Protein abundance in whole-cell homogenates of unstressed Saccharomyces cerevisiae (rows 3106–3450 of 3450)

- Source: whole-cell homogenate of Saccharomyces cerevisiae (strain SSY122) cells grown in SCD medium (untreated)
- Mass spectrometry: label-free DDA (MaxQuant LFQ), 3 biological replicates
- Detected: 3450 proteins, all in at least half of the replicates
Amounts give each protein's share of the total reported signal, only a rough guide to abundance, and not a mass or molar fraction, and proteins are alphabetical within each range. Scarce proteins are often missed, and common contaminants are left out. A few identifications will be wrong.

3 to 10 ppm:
gene	name
ACF4	Assembly-complementing factor 4
ACS1	Acetyl-coenzyme A synthetase 1
AFT1	Iron-regulated transcriptional activator AFT1
AIR2	Protein AIR2
ALD2	Aldehyde dehydrogenase [NAD(P)+] 1
ALG14	UDP-N-acetylglucosamine transferase subunit ALG14
ANY1	Scramblase ANY1
APJ1	J domain-containing protein APJ1
ATG18	Autophagy-related protein 18
ATG19	Autophagy-related protein 19
ATG21	Autophagy-related protein 21
ATP10	Mitochondrial ATPase complex subunit ATP10
ATP25	ATPase synthesis protein 25, mitochondrial
AVT4	Vacuolar amino acid transporter 4
AXL2	Axial budding pattern protein 2
BAP3	Valine amino-acid permease
BAR1	Barrierpepsin
BDH2	Probable diacetyl reductase [(R)-acetoin forming] 2
BDP1	Transcription factor TFIIIB component B''
BER1	SRR1-like protein BER1
BIG1	Protein BIG1
BNI1	Protein BNI1
BOI2	BEM1-interacting protein 2
BRF1	Transcription factor IIIB 70 kDa subunit
BRL1	Nucleus export protein BRL1
BSP1	F-actin capping regulator BSP1
BUD13	Pre-mRNA-splicing factor CWC26
BUD32	EKC/KEOPS complex subunit BUD32
CAT5	5-demethoxyubiquinone hydroxylase, mitochondrial
CBF2	Centromere DNA-binding protein complex CBF3 subunit A
CEM1	3-oxoacyl-[acyl-carrier-protein] synthase homolog
CEP3	Centromere DNA-binding protein complex CBF3 subunit B
CHS6	Chitin biosynthesis protein CHS6
CHS7	Chitin synthase export chaperone
CIA1	Cytosolic iron-sulfur protein assembly protein 1
CIN2	Tubulin-specific chaperone C
CMK1	Calcium/calmodulin-dependent protein kinase I
CMR1	DNA damage-binding protein CMR1
CNE1	Calnexin homolog
COA4	Cytochrome oxidase assembly factor 4
COG5	Conserved oligomeric Golgi complex subunit 5
COQ10	Coenzyme Q-binding protein COQ10, mitochondrial
COQ2	4-hydroxybenzoate polyprenyltransferase, mitochondrial
COQ3	Ubiquinone biosynthesis O-methyltransferase, mitochondrial
COQ6	Ubiquinone biosynthesis monooxygenase COQ6, mitochondrial
COS1/YIR043C	Protein COS1
COS9	Protein COS9
COX11	Cytochrome c oxidase assembly protein COX11, mitochondrial
CPR2	Peptidyl-prolyl cis-trans isomerase B
CRT10	Protein CRT10
CRZ1	Transcriptional regulator CRZ1
CSA1	CDC5 pindle pole body anchor protein 1
CTF18	Chromosome transmission fidelity protein 18
CTI6	Histone deacetylase complex subunit CTI6
CTK2	CTD kinase subunit beta
CTM1	Cytochrome c lysine N-methyltransferase 1
CUL3	Cullin-3
CUS1	Cold sensitive U2 snRNA suppressor 1
CWC22	Pre-mRNA-splicing factor CWC22
CWC25	Pre-mRNA-splicing factor CWC25
CYB2	L-lactate dehydrogenase (cytochrome)
DFG10	Polyprenal reductase
DGR2	2-deoxy-glucose resistant protein 2
DPB2	DNA polymerase epsilon subunit B
DUF1	DUB-associated factor 1
DUG3	Probable glutamine amidotransferase DUG3
DYN1	Dynein heavy chain, cytoplasmic
EAF6	Chromatin modification-related protein EAF6
ECM2	Pre-mRNA-splicing factor SLT11
ECM4	Glutathione S-transferase omega-like 2
EKI1	Ethanolamine kinase
ERP6	Protein ERP6
EXG1	Glucan 1,3-beta-glucosidase I/II
FAP1	FKBP12-associated protein 1
FAR10	Factor arrest protein 10
FAR7	Factor arrest protein 7
FMN1	Riboflavin kinase
FYV8	Protein FYV8
GAD1	Glutamate decarboxylase
GAL11	Mediator of RNA polymerase II transcription subunit 15
GCN5	Histone acetyltransferase GCN5
GEM1	Mitochondrial Rho GTPase 1
GGA1	ADP-ribosylation factor-binding protein GGA1
GID8	GID complex subunit 8
GIS4	Protein GIS4
GLE1	mRNA export factor GLE1
GLN3	Nitrogen regulatory protein GLN3
GLO4	Hydroxyacylglutathione hydrolase, mitochondrial
GPB1	Guanine nucleotide-binding protein subunit beta 1
GPI11	Glycosylphosphatidylinositol anchor biosynthesis protein 11
GPI12	N-acetylglucosaminyl-phosphatidylinositol de-N-acetylase
GRX8	Glutaredoxin-8
GTF1	Glutamyl-tRNA(Gln) amidotransferase subunit F, mitochondrial
GYP1	GTPase-activating protein GYP1
HAP2	Transcriptional activator HAP2
HBN1	Putative nitroreductase HBN1
HDA3	HDA1 complex subunit 3
HER2	Glutamyl-tRNA(Gln) amidotransferase subunit A, mitochondrial
HIR3	Histone transcription regulator 3
HMX1	Heme-binding protein HMX1
HRT3	F-box protein HRT3
HSH49	Protein HSH49
HYM1	Protein HYM1
IES2	Ino eighty subunit 2
INA17	Inner membrane assembly complex subunit 17
INO4	Protein INO4
IRC5	Uncharacterized ATP-dependent helicase IRC5
IRC6	Increased recombination centers protein 6
JEM1	DnaJ-like chaperone JEM1
JJJ3	Diphthamide biosynthesis protein 4
KIN3	Serine/threonine-protein kinase KIN3
KTD1	Protein-toxin resistance protein KTD1
LAM1	Membrane-anchored lipid-binding protein LAM1
LAM6	Membrane-anchored lipid-binding protein LAM6
LAS21	GPI ethanolamine phosphate transferase 2
LDH1	Lipid droplet hydrolase 1
LDO45	Lipid droplet organization protein LDO45
LUC7	Protein LUC7
LYS14	Lysine biosynthesis regulatory protein LYS14
MCD1	Sister chromatid cohesion protein 1
MDS3	Negative regulator of sporulation MDS3
MED2	Mediator of RNA polymerase II transcription subunit 2
MED8	Mediator of RNA polymerase II transcription subunit 8
MEF2	Ribosome-releasing factor 2, mitochondrial
MFB1	Mitochondrial F-box protein MFB1
MGL2	Monoacylglycerol lipase
MIX14	Mitochondrial intermembrane space cysteine motif-containing protein MIX14
MLH1	DNA mismatch repair protein MLH1
MMM1	Maintenance of mitochondrial morphology protein 1
MMP1	S-methylmethionine permease 1
MMT1	Mitochondrial metal transporter 1
MNL1	ER degradation-enhancing alpha-mannosidase-like protein 1
MPE1	Protein MPE1
MPS3	Spindle pole body assembly component MPS3
MRF1	Peptide chain release factor 1, mitochondrial
MRPL44	Large ribosomal subunit protein mL53
MRS4	Mitochondrial RNA-splicing protein MRS4
MSB1	Morphogenesis-related protein MSB1
MSE1	Glutamate--tRNA ligase, mitochondrial
MSR1	Arginine--tRNA ligase, mitochondrial
MSS18	Protein MSS18
MTG2	GTPase MTG2, mitochondrial
MUK1	Protein MUK1
MUP1	High-affinity methionine permease
NAM8	Protein NAM8
NAS2	Probable 26S proteasome regulatory subunit p27
NBP2	NAP1-binding protein 2
NCE101	Non-classical export protein 1
NGG1	SAGA complex subunit NGG1
NHA1	Na(+)/H(+) antiporter
NNF1	Kinetochore-associated protein NNF1
NNR2	ATP-dependent (S)-NAD(P)H-hydrate dehydratase
NTR2	Pre-mRNA-splicing factor NTR2
NUD1	Protein NUD1
NUP42	Nucleoporin NUP42
OCA4	Protein OCA4
OCH1	Initiation-specific alpha-1,6-mannosyltransferase
ODC1	Mitochondrial 2-oxodicarboxylate carrier 1
OKP1	Inner kinetochore subunit OKP1
OMA1	Mitochondrial metalloendopeptidase OMA1
OPI10	Protein OPI10
OPY2	Protein OPY2
ORC1	Origin recognition complex subunit 1
ORC3	Origin recognition complex subunit 3
ORC5	Origin recognition complex subunit 5
PAD1	Flavin prenyltransferase PAD1, mitochondrial
PAH1	Phosphatidic acid phosphohydrolase 1
PAN2	PAN2-PAN3 deadenylation complex catalytic subunit PAN2
PCL6	PHO85 cyclin-6
PDE1	3',5'-cyclic-nucleotide phosphodiesterase 1
PET100	Protein PET100, mitochondrial
PET117	Protein PET117, mitochondrial
PEX1	Peroxisomal ATPase PEX1
PEX5	Peroxisomal targeting signal receptor
PEX6	Peroxisomal ATPase PEX6
PGD1	Mediator of RNA polymerase II transcription subunit 3
PNS1	Protein PNS1
POP4	RNases MRP/P 32.9 kDa subunit
PPN2	Zinc-dependent endopolyphosphatase
PRM8	Pheromone-regulated membrane protein 8
PRP28	Pre-mRNA-splicing ATP-dependent RNA helicase PRP28
PRP31	Pre-mRNA-processing factor 31
PRP39	Pre-mRNA-processing factor 39
PRR1	Serine/threonine-protein kinase PRR1
PSF1	DNA replication complex GINS protein PSF1
PSF2	DNA replication complex GINS protein PSF2
PSH1	RING finger protein PSH1
PSK1	Serine/threonine-protein kinase PSK1
PTK2	Serine/threonine-protein kinase PTK2/STK2
PTP1	Tyrosine-protein phosphatase 1
PXL1	Paxillin-like protein 1
RAD7	DNA repair protein RAD7
RAV1	Regulator of V-ATPase in vacuolar membrane protein 1
RCY1	Recyclin-1
RIM20	pH-response regulator protein palA/RIM20
RKM3	Ribosomal lysine N-methyltransferase 3
RNH203	Ribonuclease H2 subunit C
ROD1	Protein ROD1
RPN14	26S proteasome regulatory subunit RPN14
RRD1	Serine/threonine-protein phosphatase 2A activator 1
RTG3	Retrograde regulation protein 3
RTP1	RNA polymerase II assembly factor RTP1
RTR1	RNA polymerase II subunit B1 CTD phosphatase RTR1
RTS2	Zinc finger protein RTS2
SAL1	Truncated non-functional calcium-binding mitochondrial carrier SAL1-1
SAY1	Steryl acetyl hydrolase 1
SCS22	Vesicle-associated membrane protein-associated protein SCS22
SCW10	Probable family 17 glucosidase SCW10
SDH6	Succinate dehydrogenase assembly factor 1, mitochondrial
SEA4	SEH-associated protein 4
SEN15	tRNA-splicing endonuclease subunit SEN15
SFP1	Transcription factor SFP1
SGF11	SAGA complex subunit SGF11
SGM1	Protein SGM1
SHE4	SWI5-dependent HO expression protein 4
SIP1	SNF1 protein kinase subunit beta-1
SIP3	Membrane-anchored lipid-binding protein SIP3
SIR3	Regulatory protein SIR3
SIR4	Regulatory protein SIR4
SKG3	Protein SKG3
SLD5	DNA replication complex GINS protein SLD5
SLN1	Osmosensing histidine protein kinase SLN1
SLO1	SCOCO-like protein 1
SMF2	Manganese transporter SMF2
SMP3	GPI mannosyltransferase 4
SNU71	U1 small nuclear ribonucleoprotein component SNU71
SNX41	Sorting nexin-41
SNZ2/SNZ3	Probable pyridoxal 5'-phosphate synthase subunit SNZ2
SOK2	Protein SOK2
SPC19	DASH complex subunit SPC19
SPC24	Kinetochore protein SPC24
SPC25	Kinetochore protein SPC25
SPC29	Spindle pole component 29
SPC72	Gamma tubulin complex adapter SPC72
SPC97	Spindle pole body component SPC97
SPT20	SAGA complex subunit SPT20
SQS1	Protein SQS1
SSE2	Heat shock protein homolog SSE2
STB1	Protein STB1
STE13	Dipeptidyl aminopeptidase A
STE50	Protein STE50
STE6	Alpha-factor-transporting ATPase
STE7	Serine/threonine-protein kinase STE7
STP22	Suppressor protein STP22 of temperature-sensitive alpha-factor receptor and arginine permease
STR3	Cystathionine beta-lyase
SWC5	SWR1-complex protein 5
SWC7	SWR1-complex protein 7
SWD1	COMPASS component SWD1
SWP82	SWI/SNF global transcription activator complex subunit SWP82
SWS2	Small ribosomal subunit protein uS13m
SYF1	Pre-mRNA-splicing factor SYF1
SYN8	Syntaxin-8
TAF7	Transcription initiation factor TFIID subunit 7
TAF8	Transcription initiation factor TFIID subunit 8
TCO89	Target of rapamycin complex 1 subunit TCO89
TDA2	Topoisomerase I damage affected protein 2
TFB5	General transcription and DNA repair factor IIH subunit TFB5
TFB6	General transcription and DNA repair factor IIH subunit TFB6
TFC1	Transcription factor tau 95 kDa subunit
TGL4	Triacylglycerol lipase 4
THG1	tRNA(His) guanylyltransferase
THI20	Hydroxymethylpyrimidine/phosphomethylpyrimidine kinase THI20
THI6	Thiamine biosynthetic bifunctional enzyme
THP3	Protein THP3
TMC1	AN1-type zinc finger protein TMC1
TMN2	Transmembrane 9 superfamily member 2
TMN3	Transmembrane 9 superfamily member 3
TMT1	Trans-aconitate 3-methyltransferase
TOF1	Topoisomerase 1-associated factor 1
TPO4	Polyamine transporter 4
TRE1	Uncharacterized protein TRE1
TRM12	tRNA wybutosine-synthesizing protein 2
TRS130	Trafficking protein particle complex II-specific subunit 130
TRS20	Trafficking protein particle complex subunit 20
TRS23	Trafficking protein particle complex subunit 23
UBC12	NEDD8-conjugating enzyme UBC12
UBC8	Ubiquitin-conjugating enzyme E2-24 kDa
UBP8	Ubiquitin carboxyl-terminal hydrolase 8
UFO1	Ubiquitin ligase complex F-box protein UFO1
UTR1	NAD(+) kinase
VFA1	VPS4-associated protein 1
VHR1	Transcription factor VHR1
VIR1	Protein virilizer
VPS3	Vacuolar protein sorting-associated protein 3
VPS51	Vacuolar protein sorting-associated protein 51
WTM2	Transcriptional modulator WTM2
YAK1	Dual specificity protein kinase YAK1
YBL086C	Uncharacterized protein YBL086C
YBR197C	Uncharacterized protein YBR197C
YBR255C-A	Uncharacterized protein YBR255C-A
YCR061W	Uncharacterized membrane protein YCR061W
YDR090C	Uncharacterized membrane protein YDR090C
YDR239C	Uncharacterized protein YDR239C
YDR262W	FAS1 domain-containing protein YDR262W
YDR381C-A	Uncharacterized mitochondrial outer membrane protein YDR381C-A
YDR514C	Uncharacterized protein YDR514C
YFR018C	Uncharacterized protein YFR018C
YGL108C	Uncharacterized protein YGL108C
YGR021W	Probable transcriptional regulatory protein HAH1
YGR122W	Uncharacterized protein YGR122W
YHR097C	Uncharacterized protein YHR097C
YIH1	Protein IMPACT homolog
YJR011C	Uncharacterized protein YJR011C
YJR096W	Uncharacterized oxidoreductase YJR096W
YKL023W	Uncharacterized protein YKL023W
YKL091C	CRAL-TRIO domain-containing protein YKL091C
YLF2	Obg-like ATPase homolog
YLL032C	KH domain-containing protein YLL032C
YLR345W	Putative 6-phosphofructo-2-kinase/fructose-2,6-bisphosphatase YLR345W
YMD8	Putative nucleotide-sugar transporter YMD8
YML119W	Uncharacterized protein YML119W
YMR087W	Probable ADP-ribose 1''-phosphate phosphatase YML087W
YNL058C	Vacuolar membrane protein YNL058C
YNL165W	Uncharacterized protein YNL165W
YNR065C	Uncharacterized membrane glycoprotein YNR065C
YOR1	Oligomycin resistance ATP-dependent permease YOR1
YOR111W	dTTP/UTP pyrophosphatase
YOS9	Protein OS-9 homolog
YPL107W	UPF0651 protein YPL107W, mitochondrial
YPS1	Aspartic proteinase 3
YSC83	UPF0744 protein YSC83
ZRT2	Zinc-regulated transporter 2

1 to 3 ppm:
symbol	description
ARO10	Transaminated amino acid decarboxylase
CFD1	Cytosolic Fe-S cluster assembly factor CFD1
CLF1	Pre-mRNA-splicing factor CLF1
ECM38	Glutathione hydrolase proenzyme
ELG1	Telomere length regulation protein ELG1
ENV11	Late endosome and vacuole interface protein 11
FYV10	GID complex subunit 9
GDH2	NAD-specific glutamate dehydrogenase
GID7	GID complex subunit 7
INO1	Inositol-3-phosphate synthase
MAG1	DNA-3-methyladenine glycosylase
MSS2	Protein MSS2, mitochondrial
PEP12	Syntaxin PEP12
PET54	Protein PET54
PMC1	Calcium-transporting ATPase 2
SAS5	Something about silencing protein 5
STE5	Protein STE5
TOR2	Serine/threonine-protein kinase TOR2
VID30	GID complex subunit 1
YGR237C	Uncharacterized protein YGR237C
YHR202W	Uncharacterized protein YHR202W

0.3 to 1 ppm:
gene_name	protein
ADH4	Alcohol dehydrogenase 4
ADR1	Regulatory protein ADR1